PF3D7_1142600, 60S ribosomal protein L35ae, putative, Plasmodium falciparum [Q8IHT9]

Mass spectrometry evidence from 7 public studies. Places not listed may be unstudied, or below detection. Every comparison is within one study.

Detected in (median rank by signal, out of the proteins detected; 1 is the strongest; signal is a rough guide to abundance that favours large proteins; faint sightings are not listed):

cultured cells — #140 of 3500 (3 studies, 100 to 230)
asexual blood stage (Plasmodium falciparum with Homo sapiens) — #230 of 5900 (1 study)
cultured cells (Plasmodium falciparum with Homo sapiens) — #240 of 2500 (1 study)
gametocytes — #450 of 4300 (1 study)
stage V gametocytes — #530 of 2300 (1 study)

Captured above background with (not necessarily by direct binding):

streptavidin pull-downs from schizont-stage Plasmodium falciparum NF54 parasites cultured in human erythrocytes | PfSAMS-GFP-BirA pull-down vs wild-type NF54 control pull-down | quantified only in PfSAMS BioID (n=3)